Title: Mettl7a1 (Methyltransferase-like 7A1) in Mus musculus

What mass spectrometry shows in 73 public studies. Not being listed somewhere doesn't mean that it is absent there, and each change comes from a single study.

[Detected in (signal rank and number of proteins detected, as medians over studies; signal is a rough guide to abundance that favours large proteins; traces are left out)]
- superior mesenteric artery  rank 190 of 2400 (1 study)
- hepatocytes  rank 290 of 4100 (2 studies, 260 to 320)
- quadriceps muscle  rank 400 of 4000 (1 study)
- nucleus pulposus  rank 570 of 4300 (1 study)
- tendon  rank 470 of 2300 (1 study)
- cardiomyocytes  rank 960 of 5500 (1 study)
- type II pneumocytes  rank 590 of 1600 (1 study)
- pancreatic islets  rank 1000 of 3800 (2 studies, 600 to 1500)
- kidney (Mus musculus with Mouse kidney parvovirus)  rank 770 of 2100 (1 study)
- stomach  rank 1500 of 8000 (2 studies, 710 to 2300)
- brown adipose tissue  rank 1000 of 2600 (3 studies, 170 to 1100)
- kidney glomerulus  rank 2100 of 8800 (1 study)
- small intestine epithelium  rank 1600 of 4900 (1 study)
- aorta  rank 1300 of 3200 (4 studies, 820 to 1700)
- pancreatic cancer cells  rank 2100 of 7100 (1 study)
- tibialis anterior muscle  rank 1300 of 2400 (2 studies)
- glomeruli  rank 2700 of 9700 (1 study)
- heart  rank 1900 of 4200 (8 studies, middle half 1700 to 2100)
- left atrium  rank 2300 of 5500 (1 study)
- skin fibroblasts  rank 2200 of 5400 (1 study)
- right atrium  rank 2300 of 5500 (1 study)
- heart left ventricle  rank 2400 of 5100 (1 study)
- brain  rank 3000 of 5900 (6 studies, 2100 to 6100)
- cortical astrocytes  rank 3200 of 6500 (1 study)
- hippocampus  rank 3400 of 7300 (4 studies, 2400 to 3500)
- cancer-associated fibroblasts  rank 3000 of 5500 (1 study)
- bone marrow-derived macrophages  rank 3200 of 6200 (3 studies, 2400 to 4000)
- right ventricle  rank 2900 of 5100 (1 study)
- left ventricle  rank 3000 of 4900 (1 study)
- cortical neurons  rank 3600 of 6900 (1 study)
- thalamus  rank 4200 of 8800 (1 study)
- podocytes  rank 3800 of 7400 (1 study)
- hypothalamus  rank 3600 of 6200 (2 studies, 3400 to 3800)
- MH22a cells  rank 3700 of 6300 (1 study)
- cerebellum  rank 4000 of 6900 (1 study)
- prefrontal cortex  rank 3900 of 6200 (1 study)
- C2C12 cells  rank 4400 of 7200 (1 study)
- IMG microglial cells  rank 5000 of 7700 (2 studies, 4600 to 5400)

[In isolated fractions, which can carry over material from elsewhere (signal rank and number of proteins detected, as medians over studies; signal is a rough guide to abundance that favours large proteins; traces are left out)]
- lung, nuclear extract  rank 340 of 7400 (1 study)
- liver, mitochondria  rank 500 of 1900 (2 studies, 400 to 590)
- liver, nuclear extract  rank 1000 of 6500 (1 study)
- kidney, nuclear extract  rank 1300 of 7200 (1 study)
- brain microvessels, microvascular fragments  rank 2100 of 9100 (1 study)

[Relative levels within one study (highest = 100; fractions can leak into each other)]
- left atrium 100, right atrium 94, right ventricle 42, left ventricle 36
- liver 100, kidney 71, brain 13
- kidney 100, liver 90, brain 16

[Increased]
- 4 weeks vs 1 week of age — brain of C57BL/6J mice — 2.5-fold (n=9)
- 24 h starvation vs untreated — cultured Kras-driven mouse cancer cells (PMXS vector control line) — 1.6-fold (n=3)
- CD3/CD28 activation for 48 h vs non-stimulated, empty vector — primary CD4+ T cells from mice transduced with an empty vector — 1.6-fold (n=4)
- Ant2 knockout vs wild type — CD8 T cells from spleen of mice — quantified only in Ant2 knockout (n=5)
- 4 weeks vs 1 week of age — kidney of C57BL/6J mice — 5.3-fold (n=10)
- 4 weeks vs 1 week of age — liver of C57BL/6J mice — 2-fold (n=10)
- LPS (100 ng/ml, 24 h) vs untrained — macrophages differentiated in culture from mouse Hoxb8 progenitors with M-CSF — 1.6-fold (n=4)
- IgE, IL-4 and IL-33 vs untreated — cultured primary mouse mast cells — 1.5-fold (n=4)
- tirapazamine-resistant subline (kept in 5 µM tirapazamine) vs parental line — mouse MH22a hepatoma cells — 1.4-fold (n=3)
- beta-cell Vps41 knockout vs floxed control — pancreatic islets of female mice — 2.2-fold (n=3)
- beta-cell Atg7 knockout vs littermate control — islets of Langerhans from young adult mice — 2.1-fold (n=3)
- 4 weeks vs 1 week of age — spleen of C57BL/6J mice — 2.2-fold (n=10)

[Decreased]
- germline Ucp1 knockout vs wild type — brown adipose tissue of adult mice — 1.5-fold (n=8)
- high-fat diet vs normal chow diet — interscapular brown adipose tissue of mice — 1.8-fold (n=4)
- FOXK1 overexpression vs empty vector, both activated with CD3/CD28 for 48 h — primary CD4+ T cells from mice transduced with a Foxk1 vector vs primary CD4+ T cells from mice transduced with an empty vector — 2.1-fold (n=4)
- CD3/CD28 stimulation for 48 h vs not stimulated, Foxk1 knockout — CD8+ T cells from wild-type mice — 5.1-fold (n=4)
- DSS colitis vs untreated — FFPE colon tissue of mice — 2-fold (n=3)
- LPS (24 h) vs untreated, in wild type cells — immortalized adult-derived mouse microglial (IMG) cells — 1.7-fold (n=3)
- LPS (24 h) vs untreated, in Kdm5b knockout cells — immortalized adult-derived mouse microglial (IMG) cells — 2-fold (n=3)
- wild-type Citrobacter rodentium infection vs uninfected — intestinal epithelial cells isolated from the colon of mice — 2.1-fold (n=2)
- bleomycin-induced fibrosis at day 28 vs healthy day 0 — lung tissue of mice — 1.7-fold (n=4)
- smooth muscle-specific LRP1 knockout vs wild type — superior mesenteric artery of 14-week-old mice — 4.1-fold (n=4)

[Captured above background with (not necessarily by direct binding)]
- RACK2 pull-down vs beads without RACK2 — pull-downs with avidin beads from mouse liver lysate — 2.8-fold (n=2)

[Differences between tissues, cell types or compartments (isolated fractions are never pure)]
- kidney vs brain — Mus musculus — 5.2-fold higher (n=2)
- kidney vs brain — Mus musculus — 6-fold higher (n=2)
- kidney vs liver, ZT7 — Mus musculus nuclear extract — 1.6-fold lower (n=3)
- left atrium vs left ventricle — heart tissue of mice — 2.6-fold higher (n=3)
- liver vs brain — Mus musculus — 7.4-fold higher (n=2)
- liver vs brain — Mus musculus — 5.4-fold higher (n=2)
- lung vs liver, ZT7 — Mus musculus nuclear extract — 3.7-fold higher (n=3)
- lung vs liver, ZT10 — Mus musculus nuclear extract — 3.2-fold higher (n=3)
- right atrium vs right ventricle — heart tissue of mice — 2.1-fold higher (n=3)